**Homo sapiens SPATA2, Spermatogenesis-associated protein 2 [Q9UM82]**

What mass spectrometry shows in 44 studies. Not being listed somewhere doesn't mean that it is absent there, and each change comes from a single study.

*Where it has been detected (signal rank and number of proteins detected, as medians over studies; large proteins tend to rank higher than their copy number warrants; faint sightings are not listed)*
- hippocampus: no. 1900 of 5300 (1 study)
- CA1 region of hippocampus: no. 2100 of 5300 (1 study)
- LS180 cells: no. 3200 of 11000 (1 study)
- entorhinal cortex: no. 2200 of 4800 (1 study)
- prefrontal cortex: no. 3000 of 8500 (1 study)
- temporal cortex: no. 2700 of 4800 (2 studies, 2200 to 3100)
- perirhinal cortex: no. 2900 of 4900 (1 study)
- HEK293T cells: no. 3800 of 6400 (2 studies, 3400 to 4200)
- THP-1 macrophages: no. 4500 of 7100 (1 study)
- brain: no. 4400 of 6300 (1 study)
- white matter: no. 4600 of 6900 (1 study)
- HT-1080 cells: no. 5200 of 8900 (1 study)
- THP-1 macrophages (Homo sapiens with Vaccinia virus): no. 4800 of 7200 (1 study)
- HCT116 cells: no. 5500 of 9000 (1 study)
- RC-K8 cells: no. 5400 of 7800 (1 study)
- HEK293 Flp-In cells: no. 5700 of 8400 (1 study)
- A375 cells: no. 5900 of 9000 (1 study)
- SK-MEL-147 cells: no. 5500 of 8000 (1 study)
- 1321N1 cells: no. 6500 of 11000 (1 study)

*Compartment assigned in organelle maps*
- nucleus: U2OS cells
- centrosome: HEK293 cells

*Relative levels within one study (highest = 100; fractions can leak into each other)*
- fractions of HEK293T cells: microsomes 100, whole 38, REEP5-positive ER membrane vesicles 30

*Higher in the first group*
- human HFFF-TERT fibroblasts; MG132 (from 2 h after infection) vs no MG132, in vaccinia virus infection at 12 h: 1.6-fold (n=3)
- human HT-1080 fibrosarcoma cells; elesclomol with CuCl2 vs vehicle (DMSO): 1.4-fold (n=3)
- human KOLF2.1J iPSCs differentiated into neurons in culture; day 14 of neuronal differentiation vs undifferentiated iPSCs: 2.1-fold (n=5)
- human KOLF2.1J iPSCs differentiated into neurons in culture; day 21 of neuronal differentiation vs undifferentiated iPSCs: 2-fold (n=5)
- human K029A melanoma cells; chronic BRAF-inhibitor resistant vs parental, both DMSO-treated: 1.8-fold (n=3)

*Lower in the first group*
- human HEK cells with inducible His-tagged SPG7; doxycycline-induced SPG7 E409Q vs uninduced (DMSO): 1.5-fold (n=5)
- human HEK293T cells; MG132 vs DMSO in cysteine-free medium: 1.7-fold (n=4)
- human iPSC-derived (KOLF2.1J) neurons differentiated for 21 days; HSV-1 (MOI 1, 5 days) vs mock infection: 1.9-fold (n=3)
- human Jurkat T cells; activation for 18 h vs unstimulated: 1.7-fold (n=3)
- extracellular vesicles secreted by human MOLM-14 acute myeloid leukemia cells; 100 nM crenolanib vs DMSO control: 2.7-fold (n=3)
- extracellular vesicles secreted by human MOLM-14 acute myeloid leukemia cells; 10 nM crenolanib plus 50 nM HPI-1 vs DMSO control: 2-fold (n=3)
- human SW1222 colorectal cancer cells; hypoxia vs normoxia, both at pH 7.4: 1.9-fold (n=3)

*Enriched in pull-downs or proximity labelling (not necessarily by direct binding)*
- streptavidin pull-downs of biotinylated proteins from human Flp-In T-REx 293 cells expressing FLAG-TurboID constructs; FLAG-TurboID-UPF1 vs FLAG-TurboID alone, in SMG7 knockout cells with SMG5 knockdown: quantified only in UPF1 KO+SMG5 KD (n=3)
- streptavidin pull-downs of biotinylated proteins from human HCT116 cells expressing endogenous miniTurbo fusions; TOM20-miniTurbo BioID vs CPT1A-miniTurbo BioID control: 2.8-fold (n=2)
- BirA*-FLAG bait BioID streptavidin pull-downs from human Flp-In T-REx 293 cells; Kir2.1 Δ314-315 mutant BioID vs transmembrane control BioID: quantified only in Kir2.1 mutant (n=3)
- streptavidin pull-downs of biotinylated proteins from human Flp-In T-REx HEK293 cells; TurboID-SCAPER pull-down vs untagged cells, both with combretastatin A4: 2.9-fold (n=2)
- streptavidin pull-downs of miniTurbo proximity labelling in human Flp-In T-REx 293 cells; RIPK2-miniTurbo pull-down vs GFP-miniTurbo, both DMSO: 2.2-fold (n=3)
- streptavidin pull-downs of biotinylated proteins from human HEK293 DPP9 knockout Flp-In T-REx cells; HA-miniTurboID-DPP9 pull-down vs DPP9 knockout cells without bait: quantified only in mTB-DPP9 bait (n=3)
- streptavidin pull-downs of biotinylated proteins from human HEK293T cells expressing BioID-Myc constructs; BioID-Myc-EYA4 pull-down vs BioID-Myc alone: 5.5-fold (n=4)
- streptavidin pull-downs of biotinylated proteins from human HEK293T cells expressing miniTurbo fusions; ZNF746 miniTurbo pull-down (DMSO) vs NLS-miniTurbo control: quantified only in ZNF746 DMSO (n=3)
- streptavidin pull-downs of biotinylated proteins from human HEK-293T cells transduced with lentiviral constructs; TurboID::SQSTM1 pull-down vs TurboID alone: 2.8-fold (n=4)
- streptavidin pull-downs of biotinylated proteins from human Jurkat T cells; Kv1.3-TurboID fusion pull-down vs non-TurboID control pull-down: quantified only in Kv1.3-TurboID (n=3)
- TNF receptor complexes pulled down with TNF from human melanoma cells; biotinylated TNF pulldown vs unlabeled TNF control: 230-fold (n=3)
- streptavidin pull-downs from human cells with doxycycline-induced NRAS Q61R expression after 14 days of senescence induction; 673A-MA probe pull-down vs DMSO no-probe control: quantified only in 673A-MA probe (n=4)
- streptavidin pull-downs from human RPMI8226 cells expressing TurboID-CSN5; TurboID-CSN5 with biotin vs without biotin: quantified only in biotin (n=3)
- streptavidin pull-downs of biotinylated proteins from human U87-MG cells expressing doxycycline-induced MX2 constructs with TurboID; MX2-TurboID fusion vs TurboID released from MX2 (T2A control), both infected with HSV-1: 2.5-fold (n=4)

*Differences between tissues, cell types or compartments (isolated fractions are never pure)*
- Homo sapiens CD4+ T cells; nucleus vs cytosol, resting cells: 2.2-fold lower (n=3)
- Homo sapiens CD4+ T cells; membrane/organelle fraction vs cytosol, resting cells: 1.9-fold lower (n=3)
- human HEK293T cells expressing cleavable epitope-tagged REEP5; microsomes vs cell lysate: 2.5-fold higher (n=3)

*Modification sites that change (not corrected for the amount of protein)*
- S253 phosphorylation (Q9UM82): human BL-2 Burkitt lymphoma cells; 30 min anti-IgM stimulation vs unstimulated, both with DMSO solvent: 1.6-fold higher (n=2)
- S253 phosphorylation (Q9UM82): washed blood platelets from healthy adult volunteers; CRP-XL (10 µg/ml, 5 min) vs resting: 2.5-fold higher (n=5)
- S273 phosphorylation (Q9UM82): human PANC-1 pancreatic carcinoma cells; vvDD-IL2 vaccinia virus infection vs mock: 1.6-fold lower (n=4)